Protein composition of myelin purified from human subcortical white matter (rows 1–414 of 828)

Myelin was purified from post-mortem human normal-appearing subcortical white matter by two rounds of discontinuous sucrose gradient centrifugation separated by osmotic shocks, which strip away much of the axonal and cytoplasmic material. Myelin is the multilayered membrane that oligodendrocytes wrap around axons in the central nervous system. Proteins were quantified label-free by ion-mobility-enhanced data-independent acquisition, with amounts estimated from each protein's three most intense peptides.

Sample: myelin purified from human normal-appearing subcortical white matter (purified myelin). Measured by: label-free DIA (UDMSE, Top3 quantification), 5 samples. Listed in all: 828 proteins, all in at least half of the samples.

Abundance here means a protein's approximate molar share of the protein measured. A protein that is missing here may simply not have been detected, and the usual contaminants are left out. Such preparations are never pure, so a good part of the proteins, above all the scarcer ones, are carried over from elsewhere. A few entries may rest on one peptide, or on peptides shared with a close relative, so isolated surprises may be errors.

| Gene | Accession | Abundance (%) | Found in |
| --- | --- | --- | --- |
| PLP1 | P60201 | 3.3 | 5/5 |
| MBP | P02686 | 3 | 5/5 |
| TUBA4A | P68366 | 1.9 | 5/5 |
| TUBB4A | P04350 | 1.8 | 5/5 |
| CNP | P09543 | 1.7 | 5/5 |
| ACTB | P60709 | 1.4 | 5/5 |
| NEFL | P07196 | 1.2 | 5/5 |
| GAPDH | P04406 | 1.2 | 5/5 |
| GJB1 | P08034 | 1.2 | 4/5 |
| GFAP | P14136 | 1.2 | 5/5 |
| NEFM | P07197 | 1.2 | 5/5 |
| TUBA1A | Q71U36 | 1.1 | 5/5 |
| DPYSL2 | Q16555 | 1.1 | 5/5 |
| TUBB | P07437 | 1 | 5/5 |
| CRYAB | P02511 | 0.99 | 5/5 |
| CD9 | P21926 | 0.95 | 5/5 |
| TUBA1B | P68363 | 0.89 | 5/5 |
| MOG | Q16653 | 0.89 | 5/5 |
| ATP1B1 | P05026 | 0.88 | 5/5 |
| ENO1 | P06733 | 0.86 | 5/5 |
| TUBB2A | Q13885 | 0.85 | 5/5 |
| GNB1 | P62873 | 0.81 | 5/5 |
| SIRT2 | Q8IXJ6 | 0.77 | 5/5 |
| CD81 | P60033 | 0.72 | 5/5 |
| PRDX1 | Q06830 | 0.71 | 5/5 |
| CLDN11 | O75508 | 0.71 | 5/5 |
| MAG | P20916 | 0.67 | 5/5 |
| TUBB4B | P68371 | 0.65 | 5/5 |
| PEBP1 | P30086 | 0.63 | 5/5 |
| ATP1A3 | P13637 | 0.63 | 5/5 |
| PMP2 | P02689 | 0.62 | 5/5 |
| PKM | P14618 | 0.61 | 5/5 |
| SEPTIN7 | Q16181 | 0.6 | 5/5 |
| ATP1A1 | P05023 | 0.6 | 5/5 |
| TUBB2B | Q9BVA1 | 0.59 | 5/5 |
| CKB | P12277 | 0.58 | 5/5 |
| TPPP | O94811 | 0.58 | 5/5 |
| PLLP | Q9Y342 | 0.57 | 5/5 |
| PPIA | P62937 | 0.57 | 5/5 |
| ACTBL2 | Q562R1 | 0.57 | 5/5 |
| MOBP | Q13875 | 0.56 | 5/5 |
| TKT | P29401 | 0.55 | 5/5 |
| SEPTIN8 | Q92599 | 0.53 | 5/5 |
| UBA52 | P62987 | 0.52 | 5/5 |
| THY1 | P04216 | 0.52 | 5/5 |
| TUBB3 | Q13509 | 0.52 | 5/5 |
| TUBA8 | Q9NY65 | 0.51 | 5/5 |
| GNAO1 | P09471 | 0.5 | 5/5 |
| INA | Q16352 | 0.48 | 5/5 |
| GPI | P06744 | 0.48 | 5/5 |
| CA2 | P00918 | 0.43 | 5/5 |
| NEFH | P12036 | 0.42 | 5/5 |
| PARP1 | P09874 | 0.41 | 5/5 |
| GNG7 | O60262 | 0.41 | 5/5 |
| ATP5F1A | P25705 | 0.41 | 5/5 |
| CSRP1 | P21291 | 0.4 | 5/5 |
| QDPR | P09417 | 0.39 | 5/5 |
| RAC1 | P63000 | 0.38 | 5/5 |
| MYADM | Q96S97 | 0.38 | 5/5 |
| S100B | P04271 | 0.37 | 5/5 |
| SEPTIN2 | Q15019 | 0.36 | 5/5 |
| STXBP1 | P61764 | 0.35 | 5/5 |
| PRDX2 | P32119 | 0.34 | 5/5 |
| ATP5F1B | P06576 | 0.34 | 5/5 |
| TUBB6 | Q9BUF5 | 0.33 | 5/5 |
| H4C1 | P62805 | 0.33 | 5/5 |
| CFL1 | P23528 | 0.33 | 5/5 |
| SEPTIN4 | O43236 | 0.32 | 5/5 |
| TSPAN8 | P19075 | 0.31 | 5/5 |
| RHOB | P62745 | 0.31 | 5/5 |
| H2AC12 | Q96KK5 | 0.31 | 5/5 |
| EEF1A2 | Q05639 | 0.3 | 5/5 |
| GSN | P06396 | 0.3 | 5/5 |
| CAMK2A | Q9UQM7 | 0.3 | 5/5 |
| SLC44A1 | Q8WWI5 | 0.29 | 5/5 |
| PADI2 | Q9Y2J8 | 0.29 | 5/5 |
| HSPA2 | P54652 | 0.29 | 5/5 |
| ENPP6 | Q6UWR7 | 0.29 | 5/5 |
| RHOA | P61586 | 0.28 | 5/5 |
| RBM6 | P78332 | 0.28 | 3/5 |
| MIF | P14174 | 0.28 | 5/5 |
| ETFBKMT | Q8IXQ9 | 0.27 | 3/5 |
| HSPA12A | O43301 | 0.27 | 5/5 |
| GLIPR2 | Q9H4G4 | 0.27 | 5/5 |
| CD47 | Q08722 | 0.27 | 5/5 |
| DPYSL5 | Q9BPU6 | 0.27 | 5/5 |
| RAP1A | P62834 | 0.26 | 5/5 |
| GNAI2 | P04899 | 0.26 | 5/5 |
| GNAI1 | P63096 | 0.26 | 5/5 |
| VDAC1 | P21796 | 0.26 | 5/5 |
| EPB41L2 | O43491 | 0.26 | 5/5 |
| POTEI | P0CG38 | 0.26 | 4/5 |
| GPM6B | Q13491 | 0.25 | 5/5 |
| EEF1A1P5 | Q5VTE0 | 0.24 | 3/5 |
| NCAM1 | P13591 | 0.24 | 5/5 |
| ALDH7A1 | P49419 | 0.24 | 5/5 |
| NSF | P46459 | 0.24 | 5/5 |
| MAP1B | P46821 | 0.24 | 5/5 |
| CBR1 | P16152 | 0.23 | 5/5 |
| CDC42 | P60953 | 0.23 | 5/5 |
| CNTN1 | Q12860 | 0.23 | 5/5 |
| ANLN | Q9NQW6 | 0.23 | 5/5 |
| ALDOA | P04075 | 0.22 | 5/5 |
| NFASC | O94856 | 0.22 | 5/5 |
| GOT2 | P00505 | 0.22 | 5/5 |
| RALA | P11233 | 0.21 | 5/5 |
| DNM1 | Q05193 | 0.21 | 5/5 |
| RHOG | P84095 | 0.21 | 5/5 |
| HSPA8 | P11142 | 0.21 | 5/5 |
| GNB2 | P62879 | 0.21 | 5/5 |
| ACTC1 | P68032 | 0.21 | 5/5 |
| PLEKHB1 | Q9UF11 | 0.21 | 5/5 |
| GNAQ | P50148 | 0.2 | 5/5 |
| SPTAN1 | Q13813 | 0.19 | 5/5 |
| H2BC3 | P33778 | 0.19 | 3/5 |
| RTN4 | Q9NQC3 | 0.19 | 5/5 |
| ENDOD1 | O94919 | 0.19 | 5/5 |
| NME2 | P22392 | 0.19 | 5/5 |
| PRNP | P04156 | 0.19 | 5/5 |
| LANCL1 | O43813 | 0.19 | 5/5 |
| OPALIN | Q96PE5 | 0.19 | 5/5 |
| ANXA6 | P08133 | 0.18 | 5/5 |
| EPB41L3 | Q9Y2J2 | 0.18 | 5/5 |
| MDH2 | P40926 | 0.18 | 5/5 |
| FSCN1 | Q16658 | 0.18 | 5/5 |
| DYNC1H1 | Q14204 | 0.18 | 5/5 |
| STX1B | P61266 | 0.18 | 5/5 |
| DYNLL1 | P63167 | 0.18 | 5/5 |
| POTEF | A5A3E0 | 0.17 | 5/5 |
| BIN1 | O00499 | 0.17 | 5/5 |
| TPPP3 | Q9BW30 | 0.17 | 5/5 |
| H1-2 | P16403 | 0.17 | 5/5 |
| SPTBN1 | Q01082 | 0.17 | 5/5 |
| CADM3 | Q8N126 | 0.17 | 5/5 |
| IGSF8 | Q969P0 | 0.17 | 5/5 |
| SVIP | Q8NHG7 | 0.16 | 5/5 |
| PLEC | Q15149 | 0.16 | 4/5 |
| VDAC2 | P45880 | 0.16 | 5/5 |
| ACO2 | Q99798 | 0.16 | 5/5 |
| SLC25A3 | Q00325 | 0.15 | 5/5 |
| HBD | P02042 | 0.15 | 5/5 |
| LYNX1 | P0DP58 | 0.15 | 5/5 |
| RAB10 | P61026 | 0.15 | 5/5 |
| CNTNAP1 | P78357 | 0.15 | 5/5 |
| YWHAE | P62258 | 0.15 | 5/5 |
| ARF3 | P61204 | 0.14 | 5/5 |
| MT-CO2 | P00403 | 0.14 | 5/5 |
| DYNLL2 | Q96FJ2 | 0.14 | 5/5 |
| CLTC | Q00610 | 0.14 | 5/5 |
| MYO1D | O94832 | 0.14 | 5/5 |
| HAPLN2 | Q9GZV7 | 0.14 | 5/5 |
| FMNL2 | Q96PY5 | 0.13 | 5/5 |
| JAM3 | Q9BX67 | 0.13 | 5/5 |
| YWHAZ | P63104 | 0.13 | 5/5 |
| VSNL1 | P62760 | 0.13 | 5/5 |
| NME1 | P15531 | 0.12 | 5/5 |
| VIM | P08670 | 0.12 | 5/5 |
| ALDH6A1 | Q02252 | 0.12 | 5/5 |
| SIRPA | P78324 | 0.12 | 5/5 |
| HEPACAM | Q14CZ8 | 0.12 | 5/5 |
| SEPTIN9 | Q9UHD8 | 0.12 | 5/5 |
| UQCRC1 | P31930 | 0.11 | 5/5 |
| UQCRC2 | P22695 | 0.11 | 5/5 |
| PYGB | P11216 | 0.11 | 5/5 |
| MAPT | P10636 | 0.11 | 5/5 |
| H2BC12 | O60814 | 0.11 | 5/5 |
| CADM4 | Q8NFZ8 | 0.11 | 5/5 |
| HSP90AA1 | P07900 | 0.11 | 5/5 |
| ARF4 | P18085 | 0.11 | 5/5 |
| H3-3A | P84243 | 0.11 | 4/5 |
| FHL1 | Q13642 | 0.11 | 5/5 |
| RDX | P35241 | 0.11 | 5/5 |
| NDRG1 | Q92597 | 0.11 | 5/5 |
| PRDX3 | P30048 | 0.11 | 5/5 |
| GLUD1 | P00367 | 0.1 | 5/5 |
| CEND1 | Q8N111 | 0.1 | 5/5 |
| APOD | P05090 | 0.1 | 5/5 |
| CYCS | P99999 | 0.1 | 5/5 |
| P0DOX5 | P0DOX5 | 0.1 | 4/5 |
| FXYD7 | P58549 | 0.1 | 5/5 |
| CTSD | P07339 | 0.1 | 5/5 |
| HK1 | P19367 | 0.098 | 5/5 |
| ACTR1A | P61163 | 0.098 | 5/5 |
| KIF15 | Q9NS87 | 0.098 | 3/5 |
| MAP1LC3A | Q9H492 | 0.097 | 5/5 |
| MTHFD1 | P11586 | 0.097 | 3/5 |
| SLC25A4 | P12235 | 0.097 | 5/5 |
| CKMT1A | P12532 | 0.096 | 5/5 |
| COX4I1 | P13073 | 0.096 | 5/5 |
| BCAS1 | O75363 | 0.096 | 5/5 |
| YWHAG | P61981 | 0.095 | 5/5 |
| DYNC1LI1 | Q9Y6G9 | 0.095 | 5/5 |
| CANX | P27824 | 0.094 | 5/5 |
| PALS2 | Q9NZW5 | 0.094 | 4/5 |
| ATP5PO | P48047 | 0.094 | 5/5 |
| GNG5 | P63218 | 0.092 | 4/5 |
| CALM2 | P0DP24 | 0.09 | 5/5 |
| IGHG1 | P01857 | 0.09 | 4/5 |
| CRMP1 | Q14194 | 0.09 | 5/5 |
| YWHAQ | P27348 | 0.09 | 5/5 |
| VAT1 | Q99536 | 0.089 | 5/5 |
| PFKP | Q01813 | 0.088 | 5/5 |
| FTH1 | P02794 | 0.088 | 5/5 |
| CFL2 | Q9Y281 | 0.087 | 5/5 |
| RAP1B | P61224 | 0.087 | 5/5 |
| GNAS | Q5JWF2 | 0.087 | 5/5 |
| POTEE | Q6S8J3 | 0.087 | 5/5 |
| IDH2 | P48735 | 0.087 | 5/5 |
| TUBAL3 | A6NHL2 | 0.087 | 5/5 |
| ATP5PB | P24539 | 0.085 | 5/5 |
| GDI2 | P50395 | 0.085 | 5/5 |
| PIP4K2A | P48426 | 0.085 | 5/5 |
| NINJ2 | Q9NZG7 | 0.083 | 5/5 |
| MAP1A | P78559 | 0.083 | 5/5 |
| HSPA1B | P0DMV9 | 0.083 | 5/5 |
| FN3K | Q9H479 | 0.082 | 5/5 |
| ERCC6L2 | Q5T890 | 0.082 | 3/5 |
| CMTM5 | Q96DZ9 | 0.081 | 5/5 |
| GDI1 | P31150 | 0.081 | 5/5 |
| PFKL | P17858 | 0.08 | 5/5 |
| CAMK2B | Q13554 | 0.08 | 5/5 |
| TNR | Q92752 | 0.079 | 5/5 |
| MDH1 | P40925 | 0.079 | 5/5 |
| ATP5F1C | P36542 | 0.079 | 5/5 |
| OMG | P23515 | 0.078 | 5/5 |
| MSN | P26038 | 0.078 | 5/5 |
| STX1A | Q16623 | 0.078 | 5/5 |
| ALDOC | P09972 | 0.078 | 5/5 |
| STXBP6 | Q8NFX7 | 0.077 | 5/5 |
| JUP | P14923 | 0.077 | 5/5 |
| GNA13 | Q14344 | 0.077 | 5/5 |
| SOD2 | P04179 | 0.077 | 5/5 |
| ATP5MF | P56134 | 0.076 | 5/5 |
| CD59 | P13987 | 0.076 | 5/5 |
| SLC25A5 | P05141 | 0.076 | 5/5 |
| VDAC3 | Q9Y277 | 0.075 | 5/5 |
| ATP6V1A | P38606 | 0.075 | 5/5 |
| SLC12A2 | P55011 | 0.074 | 5/5 |
| MAPK1 | P28482 | 0.073 | 5/5 |
| PHGDH | O43175 | 0.073 | 5/5 |
| LLGL1 | Q15334 | 0.073 | 5/5 |
| MAPRE2 | Q15555 | 0.073 | 5/5 |
| KCNAB2 | Q13303 | 0.073 | 5/5 |
| ASAH1 | Q13510 | 0.073 | 5/5 |
| ATP5PD | O75947 | 0.072 | 5/5 |
| RAB14 | P61106 | 0.07 | 5/5 |
| ATP6V1E1 | P36543 | 0.07 | 5/5 |
| TMOD2 | Q9NZR1 | 0.07 | 3/5 |
| RAB7A | P51149 | 0.069 | 5/5 |
| RAB15 | P59190 | 0.069 | 5/5 |
| TPI1 | P60174 | 0.068 | 5/5 |
| YWHAB | P31946 | 0.068 | 5/5 |
| ENO2 | P09104 | 0.068 | 5/5 |
| USP5 | P45974 | 0.068 | 5/5 |
| TF | P02787 | 0.068 | 5/5 |
| HSPB1 | P04792 | 0.067 | 4/5 |
| GPM6A | P51674 | 0.067 | 5/5 |
| CAMK2G | Q13555 | 0.067 | 5/5 |
| RAB39B | Q96DA2 | 0.067 | 5/5 |
| ADAM23 | O75077 | 0.067 | 5/5 |
| H3-5 | Q6NXT2 | 0.067 | 3/5 |
| NDUFA4 | O00483 | 0.066 | 5/5 |
| MYL12A | P19105 | 0.066 | 5/5 |
| PRKCB | P05771 | 0.066 | 5/5 |
| VAMP3 | Q15836 | 0.066 | 5/5 |
| ATP6V1B2 | P21281 | 0.066 | 5/5 |
| TUFM | P49411 | 0.066 | 5/5 |
| VCP | P55072 | 0.066 | 5/5 |
| HSPD1 | P10809 | 0.065 | 5/5 |
| NDUFS1 | P28331 | 0.065 | 5/5 |
| LDHB | P07195 | 0.064 | 5/5 |
| RTN3 | O95197 | 0.064 | 4/5 |
| ALDH4A1 | P30038 | 0.064 | 5/5 |
| HDAC11 | Q96DB2 | 0.063 | 5/5 |
| GPX4 | P36969 | 0.063 | 5/5 |
| IGKC | P01834 | 0.062 | 4/5 |
| ACTN2 | P35609 | 0.062 | 5/5 |
| CADM2 | Q8N3J6 | 0.062 | 5/5 |
| AARS1 | P49588 | 0.062 | 4/5 |
| IGHG2 | P01859 | 0.061 | 4/5 |
| RAB2A | P61019 | 0.061 | 5/5 |
| PGRMC1 | O00264 | 0.061 | 5/5 |
| LGI3 | Q8N145 | 0.061 | 5/5 |
| CAP2 | P40123 | 0.061 | 4/5 |
| PFKM | P08237 | 0.061 | 5/5 |
| NDUFS3 | O75489 | 0.06 | 5/5 |
| RUFY3 | Q7L099 | 0.06 | 5/5 |
| LSAMP | Q13449 | 0.059 | 5/5 |
| ARL8B | Q9NVJ2 | 0.059 | 5/5 |
| STXBP2 | Q15833 | 0.059 | 3/5 |
| ADAM10 | O14672 | 0.058 | 5/5 |
| COX6C | P09669 | 0.058 | 5/5 |
| PAFAH1B1 | P43034 | 0.058 | 5/5 |
| CNTN2 | Q02246 | 0.058 | 5/5 |
| PPP1R14A | Q96A00 | 0.058 | 5/5 |
| UCHL1 | P09936 | 0.057 | 5/5 |
| HSP90AB1 | P08238 | 0.057 | 5/5 |
| SORT1 | Q99523 | 0.057 | 5/5 |
| RAB5B | P61020 | 0.057 | 5/5 |
| MAOB | P27338 | 0.057 | 5/5 |
| PTGES3 | Q15185 | 0.056 | 4/5 |
| MAP6D1 | Q9H9H5 | 0.056 | 5/5 |
| SNAP25 | P60880 | 0.054 | 5/5 |
| ACTN4 | O43707 | 0.054 | 5/5 |
| CS | O75390 | 0.053 | 5/5 |
| ALDH5A1 | P51649 | 0.053 | 5/5 |
| DCLK1 | O15075 | 0.053 | 5/5 |
| ANXA2 | P07355 | 0.053 | 4/5 |
| MYO5C | Q9NQX4 | 0.052 | 4/5 |
| CYB5R3 | P00387 | 0.052 | 5/5 |
| DNM2 | P50570 | 0.052 | 5/5 |
| VPS13C | Q709C8 | 0.052 | 4/5 |
| DNM3 | Q9UQ16 | 0.052 | 5/5 |
| SLC25A6 | P12236 | 0.052 | 5/5 |
| CLIC4 | Q9Y696 | 0.051 | 5/5 |
| GLUL | P15104 | 0.051 | 5/5 |
| CNDP2 | Q96KP4 | 0.051 | 5/5 |
| ARL6IP5 | O75915 | 0.051 | 5/5 |
| TRIM2 | Q9C040 | 0.051 | 5/5 |
| KRAS | P01116 | 0.051 | 5/5 |
| DPYSL4 | O14531 | 0.051 | 5/5 |
| KCNA2 | P16389 | 0.051 | 5/5 |
| DSTN | P60981 | 0.05 | 5/5 |
| ERMN | Q8TAM6 | 0.05 | 5/5 |
| PHB1 | P35232 | 0.05 | 5/5 |
| PHB2 | Q99623 | 0.05 | 5/5 |
| GNA11 | P29992 | 0.049 | 5/5 |
| DYNC1LI2 | O43237 | 0.049 | 5/5 |
| MYO5A | Q9Y4I1 | 0.049 | 5/5 |
| SORD | Q00796 | 0.049 | 5/5 |
| RAB5C | P51148 | 0.048 | 5/5 |
| PGK1 | P00558 | 0.048 | 5/5 |
| RIDA | P52758 | 0.048 | 5/5 |
| BSG | P35613 | 0.048 | 4/5 |
| RTN1 | Q16799 | 0.048 | 5/5 |
| EPB41L1 | Q9H4G0 | 0.048 | 5/5 |
| SCRN1 | Q12765 | 0.048 | 5/5 |
| CST3 | P01034 | 0.047 | 4/5 |
| HSPA6 | P17066 | 0.047 | 4/5 |
| SEPTIN10 | Q9P0V9 | 0.047 | 5/5 |
| SHISA4 | Q96DD7 | 0.046 | 5/5 |
| PRKAR1A | P10644 | 0.046 | 5/5 |
| GLTP | Q9NZD2 | 0.046 | 5/5 |
| DSP | P15924 | 0.046 | 3/5 |
| BASP1 | P80723 | 0.046 | 5/5 |
| DNAH17 | Q9UFH2 | 0.046 | 4/5 |
| LHPP | Q9H008 | 0.045 | 5/5 |
| PRKCG | P05129 | 0.045 | 4/5 |
| NAPA | P54920 | 0.045 | 5/5 |
| MYH10 | P35580 | 0.044 | 5/5 |
| STK39 | Q9UEW8 | 0.044 | 5/5 |
| ADAM22 | Q9P0K1 | 0.044 | 5/5 |
| PFN1 | P07737 | 0.044 | 5/5 |
| MAST4 | O15021 | 0.044 | 3/5 |
| CISD1 | Q9NZ45 | 0.044 | 4/5 |
| INF2 | Q27J81 | 0.044 | 5/5 |
| PIN1 | Q13526 | 0.043 | 5/5 |
| VAPA | Q9P0L0 | 0.043 | 5/5 |
| UQCRFS1 | P47985 | 0.042 | 5/5 |
| SLC44A2 | Q8IWA5 | 0.042 | 5/5 |
| DNAJB2 | P25686 | 0.042 | 5/5 |
| DNAJA1 | P31689 | 0.042 | 5/5 |
| S100A1 | P23297 | 0.042 | 5/5 |
| NAPB | Q9H115 | 0.042 | 5/5 |
| IMMT | Q16891 | 0.041 | 5/5 |
| PTGDS | P41222 | 0.041 | 5/5 |
| AP2A1 | O95782 | 0.041 | 5/5 |
| RAP2A | P10114 | 0.041 | 5/5 |
| RAB1A | P62820 | 0.041 | 5/5 |
| LDHA | P00338 | 0.041 | 5/5 |
| IGHG3 | P01860 | 0.041 | 5/5 |
| ANXA5 | P08758 | 0.041 | 5/5 |
| CFAP74 | Q9C0B2 | 0.04 | 4/5 |
| PACSIN1 | Q9BY11 | 0.04 | 5/5 |
| CYC1 | P08574 | 0.04 | 5/5 |
| HSP90B1 | P14625 | 0.04 | 5/5 |
| MGST3 | O14880 | 0.04 | 5/5 |
| ATP4A | P20648 | 0.04 | 5/5 |
| GNAZ | P19086 | 0.04 | 5/5 |
| IGLC2 | P0DOY2 | 0.039 | 4/5 |
| CAP1 | Q01518 | 0.039 | 5/5 |
| REEP5 | Q00765 | 0.039 | 5/5 |
| DLG1 | Q12959 | 0.039 | 4/5 |
| EHD1 | Q9H4M9 | 0.039 | 5/5 |
| HSPA9 | P38646 | 0.039 | 5/5 |
| HAGH | Q16775 | 0.039 | 5/5 |
| HSD17B12 | Q53GQ0 | 0.038 | 5/5 |
| AP2M1 | Q96CW1 | 0.038 | 5/5 |
| PGAM1 | P18669 | 0.038 | 5/5 |
| PPP2R1A | P30153 | 0.038 | 5/5 |
| GNA14 | O95837 | 0.038 | 5/5 |
| MAP1LC3B2 | A6NCE7 | 0.038 | 5/5 |
| RAB1B | Q9H0U4 | 0.038 | 5/5 |
| DES | P17661 | 0.037 | 5/5 |
| PDHB | P11177 | 0.037 | 5/5 |
| SEPTIN11 | Q9NVA2 | 0.037 | 5/5 |
| EHD3 | Q9NZN3 | 0.037 | 5/5 |
| NNT | Q13423 | 0.037 | 4/5 |
| SBDS | Q9Y3A5 | 0.036 | 5/5 |
| PDIA3 | P30101 | 0.036 | 5/5 |
| CDK18 | Q07002 | 0.036 | 4/5 |
| LANCL2 | Q9NS86 | 0.036 | 5/5 |
| CDC42EP1 | Q00587 | 0.035 | 5/5 |
| DAAM2 | Q86T65 | 0.035 | 5/5 |
| CNTNAP2 | Q9UHC6 | 0.035 | 5/5 |
| RAB6A | P20340 | 0.035 | 5/5 |
| TSPAN15 | O95858 | 0.035 | 5/5 |
| CD200 | P41217 | 0.034 | 3/5 |
| CHMP4B | Q9H444 | 0.034 | 5/5 |
| PPP2CA | P67775 | 0.034 | 5/5 |
| SLC25A11 | Q02978 | 0.034 | 5/5 |
| EZR | P15311 | 0.034 | 5/5 |
| SRCIN1 | Q9C0H9 | 0.034 | 5/5 |
| MYH9 | P35579 | 0.034 | 5/5 |

The structural myelin proteins PLP1 and MBP lead the list, with CNP close behind the tubulins TUBA4A and TUBB4A, and MOG, MAG, CLDN11, MOBP, PLLP, SEPTIN7, SEPTIN8, SIRT2, CD9, CD81 and GJB1 also among the most abundant. PMP2, a fatty-acid-binding protein best known from peripheral nerve myelin, ranks high here. The neurofilaments NEFL and NEFM and the astrocyte filament GFAP rank above most myelin proteins, so the fraction still carries substantial axonal and astrocytic material. The ion-mobility mode compresses the abundance range, so the share of PLP1 and MBP is understated.